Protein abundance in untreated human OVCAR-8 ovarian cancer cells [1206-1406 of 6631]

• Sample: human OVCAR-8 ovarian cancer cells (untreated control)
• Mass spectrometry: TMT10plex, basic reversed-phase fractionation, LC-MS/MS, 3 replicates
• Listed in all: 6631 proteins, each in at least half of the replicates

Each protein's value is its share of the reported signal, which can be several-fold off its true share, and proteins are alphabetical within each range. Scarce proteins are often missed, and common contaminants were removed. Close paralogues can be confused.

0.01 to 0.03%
L-aminoadipate-semialdehyde dehydrogenase-phosphopantetheinyl transferase (AASDHPPT); ATP-binding cassette sub-family C member 3 (ABCC3/ABCC1); Golgi resident protein GCP60 (ACBD3); Actin-like protein 6A (ACTL6A/ACTL6B); Aminoacyl tRNA synthase complex-interacting multifunctional protein 1 (AIMP1); Adenylate kinase 2, mitochondrial (AK2); A-kinase anchor protein 8 (AKAP8); Anaphase-promoting complex subunit 7 (ANAPC7); AP-2 complex subunit mu (AP2M1); AP-3 complex subunit delta-1 (AP3D1); Apoptosis inhibitor 5 (API5); RNA helicase aquarius (AQR); Arf-GAP with Rho-GAP domain, ANK repeat and PH domain-containing protein 1 (ARAP1); Rho GTPase-activating protein 1 (ARHGAP1); Damage-control phosphatase ARMT1 (ARMT1); Aspartyl/asparaginyl beta-hydroxylase (ASPH); V-type proton ATPase 116 kDa subunit a 1 (ATP6V0A1); V-type proton ATPase subunit C 2 (ATP6V1C2/ATP6V1C1); BRCA2 and CDKN1A-interacting protein (BCCIP); Nucleosome-remodeling factor subunit BPTF (BPTF); Mitotic checkpoint protein BUB3 (BUB3); Caprin-1 (CAPRIN1); CCN family member 2 (CCN2); Parafibromin (CDC73); Cyclic GMP-AMP synthase (CGAS).
Calcium homeostasis endoplasmic reticulum protein (CHERP); Contactin-associated protein 1 (CNTNAP1); Catechol O-methyltransferase (COMT); Cleavage and polyadenylation specificity factor subunit 6 (CPSF6); Casein kinase II subunit alpha' (CSNK2A2); Pre-mRNA-splicing factor CWC22 homolog (CWC22); Dystroglycan 1 (DAG1); Probable ATP-dependent RNA helicase DDX20 (DDX20); Probable ATP-dependent RNA helicase DDX23 (DDX23); ATP-dependent RNA helicase DHX29 (DHX29); Protein diaphanous homolog 3 (DIAPH3); Dihydrolipoyl dehydrogenase, mitochondrial (DLD); Dihydrolipoyllysine-residue succinyltransferase component of 2-oxoglutarate dehydrogenase complex, mitochondrial (DLST); Myotonin-protein kinase (DMPK/CDC42BPB); Dynein axonemal assembly factor 5 (DNAAF5); DnaJ homolog subfamily C member 3 (DNAJC3); Zinc finger protein ubi-d4 (DPF2); tRNA-dihydrouridine(47) synthase [NAD(P)(+)]-like (DUS3L); Cytoplasmic dynein 2 heavy chain 1 (DYNC2H1); EH domain-containing protein 2 (EHD2); Histone-lysine N-methyltransferase EHMT1 (EHMT1); Eukaryotic translation initiation factor 1A, Y-chromosomal (EIF1AY/EIF1AX); Eukaryotic translation initiation factor 3 subunit J (EIF3J); Eukaryotic initiation factor 4A-II (EIF4A2); Protein enabled homolog (ENAH).
Exocyst complex component 4 (EXOC4); Protein FAM83F (FAM83F/AKAP9); Phenylalanine--tRNA ligase alpha subunit (FARSA); NADPH:adrenodoxin oxidoreductase, mitochondrial (FDXR); Peptidyl-prolyl cis-trans isomerase FKBP2 (FKBP2); Peptidyl-prolyl cis-trans isomerase FKBP5 (FKBP5); Flotillin-1 (FLOT1); Fibronectin type-III domain-containing protein 3A (FNDC3A); RNA-binding protein FXR2 (FXR2); 1,4-alpha-glucan-branching enzyme (GBE1); Rab GDP dissociation inhibitor alpha (GDI1); GDP-L-fucose synthase (GFUS); Guanine nucleotide-binding protein-like 1 (GNL1); Aspartate aminotransferase, cytoplasmic (GOT1); G-patch domain and KOW motifs-containing protein (GPKOW); General transcription factor IIF subunit 1 (GTF2F1); Glycogen [starch] synthase, liver (GYS2/GYS1); Histone H3-7 (H3-7); Very-long-chain (3R)-3-hydroxyacyl-CoA dehydratase 3 (HACD3); HLA class I histocompatibility antigen, A alpha chain (HLA-A); Heterochromatin protein 1-binding protein 3 (HP1BP3); Hydroxysteroid dehydrogenase-like protein 2 (HSDL2); Scaffold protein ILK (ILK); Ras GTPase-activating-like protein IQGAP3 (IQGAP3); Jupiter microtubule associated homolog 1 (JPT1).
Jupiter microtubule associated homolog 2 (JPT2); Junction plakoglobin (JUP); Lysine-specific histone demethylase 1A (KDM1A); Kinesin-like protein KIF14 (KIF14); Importin subunit alpha-3 (KPNA4); Importin subunit alpha-7 (KPNA6); Laminin subunit beta-1 (LAMB1); Laminin subunit gamma-1 (LAMC1); Ribosomal biogenesis protein LAS1L (LAS1L); Luc7-like protein 3 (LUC7L3); Leucine zipper transcription factor-like protein 1 (LZTFL1); Melanoma-associated antigen D2 (MAGED2/TRO); MARCKS-related protein (MARCKSL1); Methylcrotonoyl-CoA carboxylase beta chain, mitochondrial (MCCC2); [F-actin]-monooxygenase MICAL3 (MICAL3); Helicase MOV-10 (MOV10); Small ribosomal subunit protein uS9m (MRPS9); S-methyl-5'-thioadenosine phosphorylase (MTAP); Monofunctional C1-tetrahydrofolate synthase, mitochondrial (MTHFD1L); Diphosphomevalonate decarboxylase (MVD); Major vault protein (MVP); N-alpha-acetyltransferase 25, NatB auxiliary subunit (NAA25); Nibrin (NBN); Nuclear cap-binding protein subunit 1 (NCBP1); Neutral cholesterol ester hydrolase 1 (NCEH1).
Nuclear receptor corepressor 2 (NCOR2); NADH dehydrogenase [ubiquinone] flavoprotein 1, mitochondrial (NDUFV1); Ribosome quality control complex subunit NEMF (NEMF); Nipped-B-like protein (NIPBL); Protein NipSnap homolog 1 (NIPSNAP1); NF-kappa-B-repressing factor (NKRF); Nucleoside diphosphate kinase A (NME1); Nucleolar protein 11 (NOL11); Polynucleotide 5'-hydroxyl-kinase NOL9 (NOL9); Histone-lysine N-methyltransferase NSD2 (NSD2); Cytosolic Fe-S cluster assembly factor NUBP2 (NUBP2); Nuclear pore complex protein Nup85 (NUP85); Nuclear transport factor 2 (NUTF2); Nuclear RNA export factor 1 (NXF1); Ornithine aminotransferase, mitochondrial (OAT); Ubiquitin thioesterase otulin (OTULIN); Succinyl-CoA:3-ketoacid coenzyme A transferase 1, mitochondrial (OXCT1); RNA polymerase II-associated factor 1 homolog (PAF1); Poly(A) polymerase alpha (PAPOLA/PAPOLB); Bifunctional 3'-phosphoadenosine 5'-phosphosulfate synthase 2 (PAPSS2); Protein PBDC1 (PBDC1); 28 kDa heat- and acid-stable phosphoprotein (PDAP1); Pyruvate dehydrogenase E1 component subunit beta, mitochondrial (PDHB); Prefoldin subunit 2 (PFDN2); Phosphoglucomutase-1 (PGM1).
Phosphatidylinositol 4-phosphate 3-kinase C2 domain-containing subunit alpha (PIK3C2A); Pleckstrin homology domain-containing family A member 5 (PLEKHA5); Pyridoxal phosphate homeostasis protein (PLPBP); NADPH--cytochrome P450 reductase (POR); Peptidyl-prolyl cis-trans isomerase D (PPID); Phostensin (PPP1R18); Serine/threonine-protein phosphatase 2A catalytic subunit alpha isoform (PPP2CA); Serine/threonine-protein phosphatase 2A 56 kDa regulatory subunit delta isoform (PPP2R5D); Peroxiredoxin-2 (PRDX2); cAMP-dependent protein kinase type I-alpha regulatory subunit (PRKAR1A); U4/U6 small nuclear ribonucleoprotein Prp31 (PRPF31); Protein PRRC2B (PRRC2B); Prosaposin (PSAP); Proteasome subunit beta type-4 (PSMB4); 26S proteasome non-ATPase regulatory subunit 13 (PSMD13); 26S proteasome non-ATPase regulatory subunit 5 (PSMD5); 26S proteasome non-ATPase regulatory subunit 6 (PSMD6); Proteasome activator complex subunit 3 (PSME3); Proteasome activator complex subunit 4 (PSME4); Tyrosine-protein phosphatase non-receptor type 12 (PTPN12); Pumilio homolog 1 (PUM1); Transcriptional activator protein Pur-alpha (PURA); Periodic tryptophan protein 2 homolog (PWP2); Ran-binding protein 3 (RANBP3); RNA-binding protein 12 (RBM12).
Splicing factor 45 (RBM17); RNA-binding protein 26 (RBM26); Reticulocalbin-2 (RCN2); Oligoribonuclease, mitochondrial (REXO2); Receptor-interacting serine/threonine-protein kinase 1 (RIPK1); Aminopeptidase B (RNPEP); RNA polymerase II-associated protein 3 (RPAP3); Large ribosomal subunit protein uL22 (RPL17); Large ribosomal subunit protein eL34 (RPL34); Reticulon-4 (RTN4); Phosphatidylinositol-3-phosphatase SAC1 (SACM1L); Septin-10 (SEPTIN10); Serpin B6 (SERPINB6); Kanadaptin (SLC4A1AP); Survival motor neuron protein (SMN1); Survival of motor neuron-related-splicing factor 30 (SMNDC1); U1 small nuclear ribonucleoprotein 70 kDa (SNRNP70); Sterol O-acyltransferase 1 (SOAT1); Serine palmitoyltransferase 3 (SPTLC3/SPTLC2); Spermidine synthase (SRM); Signal recognition particle subunit SRP54 (SRP54); SRSF protein kinase 1 (SRPK1/SRPK3); Serine/arginine-rich splicing factor 5 (SRSF5); Stomatin (STOM); Syntaxin-binding protein 2 (STXBP2).
Transducin beta-like protein 3 (TBL3); FAST kinase domain-containing protein 4 (TBRG4); THO complex subunit 3 (THOC3); TATA element modulatory factor (TMF1); Tropomodulin-3 (TMOD3/TMOD2/TMOD1); Thymosin beta-4 (TMSB4X/TMSB4Y); Mitochondrial import receptor subunit TOM40 homolog (TOMM40); Torsin-1A-interacting protein 1 (TOR1AIP1); Thyroid receptor-interacting protein 11 (TRIP11); tRNA (adenine(58)-N(1))-methyltransferase non-catalytic subunit TRM6 (TRMT6); Translin-associated protein X (TSNAX); Pre-rRNA-processing protein TSR1 homolog (TSR1); Twinfilin-2 (TWF2); Gamma-taxilin (TXLNG); Splicing factor U2AF 35 kDa subunit (U2AF1/U2AF1L4); Ubiquitin-conjugating enzyme E2 J1 (UBE2J1); E3 ubiquitin-protein ligase UBR2 (UBR2); Nucleolar transcription factor 1 (UBTF); Uridine 5'-monophosphate synthase (UMPS); Ubiquitin carboxyl-terminal hydrolase 24 (USP24); Prefoldin subunit 3 (VBP1); WD repeat-containing protein 43 (WDR43); WD repeat-containing protein 5 (WDR5/WDR5B); Pre-mRNA-splicing factor SYF1 (XAB2); 3'-5' RNA helicase YTHDC2 (YTHDC2).
Zinc finger CCCH domain-containing protein 4 (ZC3H4).